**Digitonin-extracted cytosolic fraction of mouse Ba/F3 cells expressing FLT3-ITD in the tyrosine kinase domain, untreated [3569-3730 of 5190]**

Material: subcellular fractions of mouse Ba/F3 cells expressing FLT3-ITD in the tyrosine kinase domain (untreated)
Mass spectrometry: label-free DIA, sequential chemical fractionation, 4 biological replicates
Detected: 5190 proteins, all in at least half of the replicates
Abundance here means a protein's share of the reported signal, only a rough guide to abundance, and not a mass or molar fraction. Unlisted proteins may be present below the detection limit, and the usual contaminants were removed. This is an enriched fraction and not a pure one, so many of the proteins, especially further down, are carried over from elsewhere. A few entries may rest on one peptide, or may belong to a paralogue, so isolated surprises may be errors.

Metaxin-1 (Mtx1) [P47802]; 16 ppm, found in 3 of 4, usual location: mitochondrion
Pro-interleukin-16 (Il16) [O54824]; 16 ppm, usual location: secreted and cytoplasm
Guanine nucleotide-binding protein subunit alpha-13 (Gna13) [P27601]; 16 ppm, usual location: membrane and melanosome
Mediator of RNA polymerase II transcription subunit 31 (Med31) [Q9CXU1]; 16 ppm, usual location: nucleus
Dennd4a; 16 ppm
THO complex subunit 5 homolog (Thoc5) [Q8BKT7]; 16 ppm, usual location: nucleus and cytoplasm
Biorientation of chromosomes in cell division protein 1-like 1 (Bod1l) [E9Q6J5]; 16 ppm, found in 3 of 4, usual location: chromosome
Ribosomal RNA-processing protein 7 homolog A (Rrp7a) [Q9D1C9]; 16 ppm, found in 3 of 4, usual location: nucleus and nucleolus
Androglobin (Adgb) [G3UZ78]; 16 ppm, found in 2 of 4, usual location: cell projection and cilium
Diphosphoinositol polyphosphate phosphohydrolase 2 (Nudt4) [Q8R2U6]; 16 ppm, usual location: cytoplasm
28S rRNA (cytosine-C(5))-methyltransferase (Nsun5) [Q8K4F6]; 16 ppm, usual location: nucleus and nucleolus
T-complex protein 11-like protein 1 (Tcp11l1) [Q8BTG3]; 16 ppm
Box C/D snoRNA protein 1 (Znhit6) [Q3UFB2]; 16 ppm
Serine/threonine-protein kinase SMG1 (Smg1) [Q8BKX6]; 16 ppm, usual location: nucleus and cytoplasm
Calmodulin-regulated spectrin-associated protein 1 (Camsap1) [A2AHC3]; 16 ppm, usual location: cytoplasm and cytoskeleton
RRP15-like protein (Rrp15) [Q9CYX7]; 16 ppm
Adal; 16 ppm
Protein LSM14 homolog B (Lsm14b) [Q8CGC4]; 16 ppm, usual location: cytoplasm and cytoplasmic ribonucleoprotein granule
Serine/threonine-protein kinase A-Raf (Araf) [P04627]; 16 ppm
Protein unc-119 homolog A (Unc119) [Q9Z2R6]; 16 ppm, usual location: cytoplasm and cytoskeleton
Chromosome transmission fidelity protein 8 homolog (Chtf8) [P0CG15]; 16 ppm, usual location: nucleus
Secretory carrier-associated membrane protein 2 (Scamp2) [Q9ERN0]; 16 ppm, usual location: Golgi and recycling endosome membrane
Cysteine protease ATG4B (Atg4b) [Q8BGE6]; 16 ppm, usual location: cytoplasm and cytosol
DDB1- and CUL4-associated factor 6 (Dcaf6) [Q9DC22]; 16 ppm, usual location: nucleus
WD repeat-containing protein 3 (Wdr3) [Q8BHB4]; 16 ppm, found in 3 of 4, usual location: nucleus and nucleolus
BAR/IMD domain-containing adapter protein 2 (Baiap2) [Q8BKX1]; 16 ppm, usual location: cytoplasm and membrane
Rho guanine nucleotide exchange factor 40 (Arhgef40) [Q3UPH7]; 16 ppm, usual location: cytoplasm
Peptidyl-prolyl cis-trans isomerase G (Ppig) [A2AR02]; 16 ppm, usual location: nucleus
NADPH-dependent diflavin oxidoreductase 1 (Ndor1) [A2AI05]; 16 ppm, usual location: cytoplasm and perinuclear region
Mitogen-activated protein kinase kinase kinase 4 (Map3k4) [O08648]; 16 ppm, usual location: cytoplasm and perinuclear region
E3 ubiquitin-protein ligase RING2 (Rnf2) [Q9CQJ4]; 16 ppm, usual location: nucleus and cytoplasm
Translation factor Guf1, mitochondrial (Guf1) [Q8C3X4]; 16 ppm, found in 2 of 4, usual location: mitochondrion
Protein YIPF5 (Yipf5) [Q9EQQ2]; 16 ppm, found in 3 of 4, usual location: Golgi and cytoplasmic vesicle
Angiogenic factor with G patch and FHA domains 1 (Aggf1) [Q7TN31]; 16 ppm, usual location: cytoplasm and secreted
Gtf3c3; 16 ppm
T-complex protein 11-like protein 2 (Tcp11l2) [Q8K1H7]; 16 ppm, usual location: cytoplasm and cytoskeleton
Tetratricopeptide repeat protein 39B (Ttc39b) [Q8BYY4]; 16 ppm
DNA excision repair protein ERCC-1 (Ercc1) [P07903]; 16 ppm, usual location: nucleus
Rab5 GDP/GTP exchange factor (Rabgef1) [Q9JM13]; 16 ppm, usual location: cytoplasm and early endosome
COMM domain-containing protein 5 (Commd5) [Q8R395]; 16 ppm, usual location: nucleus and cytoplasm
Sestrin-2 (Sesn2) [P58043]; 16 ppm, usual location: cytoplasm
DNA dC->dU-editing enzyme APOBEC-3 (Apobec3) [Q99J72]; 16 ppm, usual location: cytoplasm
Probable ATP-dependent RNA helicase DDX49 (Ddx49) [Q4FZF3]; 15 ppm, usual location: nucleus and nucleolus
Origin recognition complex subunit 4 (Orc4) [O88708]; 15 ppm, usual location: nucleus
Gamma-glutamylcyclotransferase (Ggct) [Q9D7X8]; 15 ppm
Helicase-like transcription factor (Hltf) [Q6PCN7]; 15 ppm, usual location: cytoplasm and nucleus
StAR-related lipid transfer protein 5 (Stard5) [Q9EPQ7]; 15 ppm
NF-kappa-B-repressing factor (Nkrf) [Q8BY02]; 15 ppm, usual location: nucleus and nucleolus
Mitogen-activated protein kinase kinase kinase kinase 2 (Map4k2) [Q61161]; 15 ppm, usual location: cytoplasm and basolateral cell membrane
Neutral amino acid transporter B(0) (Slc1a5) [P51912]; 15 ppm, usual location: cell membrane and melanosome
Transcobalamin-2 (Tcn2) [O88968]; 15 ppm, found in 3 of 4, usual location: secreted
Trafficking protein particle complex subunit 12 (Trappc12) [Q8K2L8]; 15 ppm, usual location: endoplasmic reticulum and nucleus
Diphthine methyltransferase (Dph7) [Q9CYU6]; 15 ppm
Meiotic nuclear division protein 1 homolog (Mnd1) [Q8K396]; 15 ppm, usual location: nucleus
Mitochondrial-processing peptidase subunit alpha (Pmpca) [Q9DC61]; 15 ppm, found in 3 of 4, usual location: mitochondrion
Zinc finger MYM-type protein 3 (Zmym3) [Q9JLM4]; 15 ppm, usual location: nucleus
Bcl2-associated agonist of cell death (Bad) [Q61337]; 15 ppm, usual location: mitochondrion and cytoplasm
A-kinase anchor protein 10, mitochondrial (Akap10) [O88845]; 15 ppm, usual location: mitochondrion and membrane
Intron Large complex component GCFC2 (Gcfc2) [Q8BKT3]; 15 ppm, usual location: nucleus and nucleoplasm
NAD-dependent protein deacetylase sirtuin-1 (Sirt1) [Q923E4]; 15 ppm, usual location: nucleus and pml body
HAUS augmin-like complex subunit 8 (Haus8) [Q99L00]; 15 ppm, usual location: cytoplasm and cytoskeleton
C2 domain-containing protein 5 (C2cd5) [Q7TPS5]; 15 ppm, usual location: cytoplasmic vesicle membrane and cytoplasm
Cell cycle control protein 50A (Tmem30a) [Q8VEK0]; 15 ppm, usual location: membrane and cell membrane
Splicing factor YJU2 (Yju2) [Q9D6J3]; 15 ppm, usual location: nucleus
Semaphorin-4D (Sema4d) [O09126]; 15 ppm, found in 3 of 4, usual location: cell membrane
Rho GTPase-activating protein 26 (Arhgap26) [Q6ZQ82]; 15 ppm, usual location: cell junction and focal adhesion
F-box only protein 38 (Fbxo38) [Q8BMI0]; 15 ppm, usual location: cytoplasm and cytosol
DNA topoisomerase 2-beta (Top2b) [Q64511]; 15 ppm, usual location: nucleus and nucleolus
Transcription initiation factor TFIID subunit 9 (Taf9) [Q8VI33]; 15 ppm, usual location: nucleus
Sorting nexin-20 (Snx20) [Q9D2Y5]; 15 ppm, usual location: early endosome membrane and cell membrane
Adhesion G-protein coupled receptor G1 (Adgrg1) [Q8K209]; 15 ppm, usual location: cell membrane and secreted
Ribosomal oxygenase 1 (Riox1) [Q9JJF3]; 15 ppm, usual location: nucleus and nucleolus
SURP and G-patch domain-containing protein 1 (Sugp1) [Q8CH02]; 15 ppm, usual location: nucleus
Separin (Espl1) [P60330]; 15 ppm, usual location: cytoplasm and nucleus
Homologous-pairing protein 2 homolog (Psmc3ip) [O35047]; 15 ppm, usual location: nucleus
Adap1; 15 ppm
GSK3B-interacting protein (Gskip) [Q8BGR8]; 15 ppm, usual location: cytoplasm and nucleus
General transcription and DNA repair factor IIH helicase subunit XPD (Ercc2) [O08811]; 15 ppm, found in 3 of 4, usual location: nucleus and cytoplasm
Cell cycle checkpoint control protein RAD9A (Rad9a) [Q9Z0F6]; 15 ppm, usual location: nucleus
Telomerase-binding protein EST1A (Smg6) [P61406]; 15 ppm, usual location: nucleus and nucleolus
Estradiol 17-beta-dehydrogenase 11 (Hsd17b11) [Q9EQ06]; 15 ppm, found in 3 of 4, usual location: endoplasmic reticulum and lipid droplet
Mocs2; 15 ppm
E3 ubiquitin-protein ligase RING1 (Ring1) [O35730]; 15 ppm, usual location: nucleus
RUN and FYVE domain-containing protein 1 (Rufy1) [Q8BIJ7]; 15 ppm, usual location: early endosome membrane
8-oxo-dGDP phosphatase NUDT18 (Nudt18) [Q3U2V3]; 15 ppm, found in 2 of 4
Nucleotide exchange factor SIL1 (Sil1) [Q9EPK6]; 15 ppm, usual location: endoplasmic reticulum
rRNA N(6)-adenosine-methyltransferase ZCCHC4 (Zcchc4) [Q8BKW4]; 15 ppm, usual location: cytoplasm and nucleus
G2/mitotic-specific cyclin-B1 (Ccnb1) [P24860]; 15 ppm, usual location: cytoplasm and nucleus
Mesoderm induction early response protein 1 (Mier1) [Q5UAK0]; 15 ppm, usual location: nucleus
Endoribonuclease Dicer (Dicer1) [Q8R418]; 15 ppm, usual location: cytoplasm
GDP-D-glucose phosphorylase 1 (Gdpgp1) [Q3TLS3]; 15 ppm, usual location: cytoplasm
Selenide, water dikinase 2 (Sephs2) [P97364]; 15 ppm
Thiosulfate sulfurtransferase/rhodanese-like domain-containing protein 2 (Tstd2) [Q3U269]; 15 ppm
YLP motif-containing protein 1 (Ylpm1) [Q9R0I7]; 15 ppm, found in 3 of 4, usual location: nucleus
Nuclear factor of activated T-cells, cytoplasmic 3 (Nfatc3) [P97305]; 15 ppm, usual location: cytoplasm and nucleus
Activator of 90 kDa heat shock protein ATPase homolog 2 (Ahsa2) [Q8N9S3]; 15 ppm
Rho GTPase-activating protein 5 (Arhgap5) [P97393]; 15 ppm, usual location: cytoplasm and cell membrane
Cleavage stimulation factor subunit 3 (Cstf3) [Q99LI7]; 15 ppm, usual location: nucleus
Trove2; 15 ppm
Ras-related protein Rab-8A (Rab8a) [P55258]; 15 ppm, usual location: cell membrane and Golgi
Autophagy-related protein 101 (Atg101) [Q9D8Z6]; 15 ppm, usual location: cytoplasm and preautophagosomal structure
AP-1 complex subunit gamma-like 2 (Ap1g2) [O88512]; 15 ppm, usual location: Golgi and cytoplasmic vesicle membrane
Protein max (Max) [P28574]; 15 ppm, usual location: nucleus and cell projection
WD repeat-containing protein 11 (Wdr11) [Q8K1X1]; 15 ppm, usual location: cytoplasm and cytoskeleton
Muskelin (Mkln1) [O89050]; 15 ppm, usual location: cytoplasm and cytosol
WD repeat, SAM and U-box domain-containing protein 1 (Wdsub1) [Q9D0I6]; 15 ppm
Patatin-like phospholipase domain-containing protein 2 (Pnpla2) [Q8BJ56]; 15 ppm, usual location: lipid droplet and cell membrane
Supt16; 15 ppm, found in 2 of 4
Kinetochore-associated protein NSL1 homolog (Nsl1) [Q8K305]; 15 ppm, usual location: nucleus and chromosome
Forkhead box protein P1 (Foxp1) [P58462]; 15 ppm, found in 3 of 4, usual location: nucleus
Inhibitor of Bruton tyrosine kinase (Ibtk) [Q6ZPR6]; 15 ppm, usual location: cytoplasm and membrane
Type II inositol 1,4,5-trisphosphate 5-phosphatase (Inpp5b) [Q8K337]; 15 ppm, usual location: cytoplasm and cytosol
MIF4G domain-containing protein (Mif4gd) [Q3UBZ5]; 15 ppm, usual location: cytoplasm and nucleus
General transcription factor IIH subunit 2 (Gtf2h2) [Q9JIB4]; 15 ppm, usual location: nucleus
Serine-protein kinase ATM (Atm) [Q62388]; 15 ppm, usual location: nucleus and cytoplasmic vesicle
E3 ubiquitin-protein ligase CHFR (Chfr) [Q810L3]; 14 ppm, usual location: nucleus and pml body
Rab GTPase-binding effector protein 1 (Rabep1) [O35551]; 14 ppm, usual location: cytoplasm and early endosome
Leucine-rich repeat-containing protein 57 (Lrrc57) [Q9D1G5]; 14 ppm, found in 3 of 4, usual location: membrane
Hectd4; 14 ppm
Inositol polyphosphate 5-phosphatase OCRL (Ocrl) [Q6NVF0]; 14 ppm, usual location: cytoplasmic vesicle and phagosome membrane
Transcriptional repressor protein YY1 (Yy1) [Q00899]; 14 ppm, usual location: nucleus and cytoplasm
Cytokine-like nuclear factor N-PAC (Glyr1) [Q922P9]; 14 ppm, found in 2 of 4, usual location: nucleus and chromosome
Nuclear factor of activated T-cells, cytoplasmic 1 (Nfatc1) [O88942]; 14 ppm, usual location: cytoplasm and nucleus
Dehydrogenase/reductase SDR family member 11 (Dhrs11) [Q3U0B3]; 14 ppm, usual location: secreted
Condensin-2 complex subunit G2 (Ncapg2) [Q6DFV1]; 14 ppm, usual location: nucleus
Protein capicua homolog (Cic) [Q924A2]; 14 ppm, usual location: nucleus
N-alpha-acetyltransferase 30 (Naa30) [Q8CES0]; 14 ppm, usual location: cytoplasm and nucleus
DET1- and DDB1-associated protein 1 (Dda1) [Q9D9Z5]; 14 ppm
Folylpolyglutamate synthase, mitochondrial (Fpgs) [P48760]; 14 ppm, usual location: mitochondrion and cytoplasm
E3 ubiquitin-protein ligase XIAP (Xiap) [Q60989]; 14 ppm, usual location: cytoplasm and nucleus
Protein ECT2 (Ect2) [Q07139]; 14 ppm, usual location: nucleus and cytoplasm
Activating transcription factor 7-interacting protein 1 (Atf7ip) [Q7TT18]; 14 ppm, usual location: nucleus
NCK-interacting protein with SH3 domain (Nckipsd) [Q9ESJ4]; 14 ppm, usual location: nucleus
NF-kappa-B inhibitor beta (Nfkbib) [Q60778]; 14 ppm, usual location: cytoplasm and nucleus
Aldehyde dehydrogenase, dimeric NADP-preferring (Aldh3a1) [P47739]; 14 ppm, usual location: cytoplasm
Holliday junction recognition protein (Hjurp) [Q6PG16]; 14 ppm, usual location: nucleus and nucleolus
DNA polymerase iota (Poli) [Q6R3M4]; 14 ppm, usual location: nucleus
Protein tweety homolog 3 (Ttyh3) [Q6P5F7]; 14 ppm, usual location: cell membrane
U3 small nucleolar ribonucleoprotein protein IMP4 (Imp4) [Q8VHZ7]; 14 ppm, usual location: nucleus and nucleolus
Polyamine-modulated factor 1-binding protein 1 (Pmfbp1) [Q9WVQ0]; 14 ppm, found in 2 of 4, usual location: cell projection and cilium
Citron Rho-interacting kinase (Cit) [P49025]; 14 ppm, usual location: cytoplasm
Protein PRRC2B (Prrc2b) [Q7TPM1]; 14 ppm
Growth factor receptor-bound protein 7 (Grb7) [Q03160]; 14 ppm, usual location: cytoplasm and cell projection
Traf2 and NCK-interacting protein kinase (Tnik) [P83510]; 14 ppm, usual location: nucleus and cytoplasm
AT-rich interactive domain-containing protein 1A (Arid1a) [A2BH40]; 14 ppm, usual location: nucleus
8030462N17Rik; 14 ppm
RalA-binding protein 1 (Ralbp1) [Q62172]; 14 ppm, usual location: cell membrane and cytoplasm
Actin, cytoplasmic 1 (Actb) [P60710]; 14 ppm, usual location: cytoplasm and cytoskeleton
C-Maf-inducing protein (Cmip) [Q9D486]; 14 ppm, usual location: nucleus and cytoplasm
Mitotic checkpoint serine/threonine-protein kinase BUB1 (Bub1) [O08901]; 14 ppm, usual location: nucleus and chromosome
Death-inducer obliterator 1 (Dido1) [Q8C9B9]; 14 ppm, found in 3 of 4, usual location: cytoplasm and nucleus
Sentrin-specific protease 6 (Senp6) [Q6P7W0]; 14 ppm, usual location: nucleus
Golgi apparatus protein 1 (Glg1) [Q61543]; 14 ppm, usual location: cell membrane and Golgi
Anillin (Anln) [Q8K298]; 14 ppm, found in 3 of 4, usual location: nucleus and cytoplasm
Upf3b; 14 ppm
E3 ubiquitin-protein ligase RBBP6 (Rbbp6) [P97868]; 14 ppm, usual location: nucleus and nucleolus
MRN complex-interacting protein (Mrnip) [Q9D1F5]; 14 ppm, usual location: nucleus and nucleoplasm
Sin3 histone deacetylase corepressor complex component SDS3 (Suds3) [Q8BR65]; 14 ppm, found in 3 of 4, usual location: nucleus
BCL2/adenovirus E1B 19 kDa protein-interacting protein 2 (Bnip2) [O54940]; 14 ppm, usual location: cytoplasm and perinuclear region
Mtg2; 14 ppm, found in 3 of 4
Dscr3; 14 ppm, found in 3 of 4
Dihydropyrimidinase-related protein 4 (Dpysl4) [O35098]; 14 ppm, found in 2 of 4, usual location: cytoplasm